== Cricetulus griseus Txlna (Alpha-taxilin) ==

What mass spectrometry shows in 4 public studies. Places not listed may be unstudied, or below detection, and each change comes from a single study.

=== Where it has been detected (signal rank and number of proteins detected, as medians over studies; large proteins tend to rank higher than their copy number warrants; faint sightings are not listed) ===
- CHO-K1 cells | no. 790 of 4400 (3 studies, 460 to 1100)
- CHO-K1GS cells | no. 1200 of 4700 (1 study)

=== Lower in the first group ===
- stationary phase (168 h) vs exponential growth phase (96 h) [non-antibody-producing CHO-K1GS cells grown in shake-flask culture]: 2x (n=4)

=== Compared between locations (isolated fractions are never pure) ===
- small extracellular vesicles vs soluble host cell protein, late death phase [Cricetulus griseus CHO-K1 cells]: quantified only in HCP late death (n=2)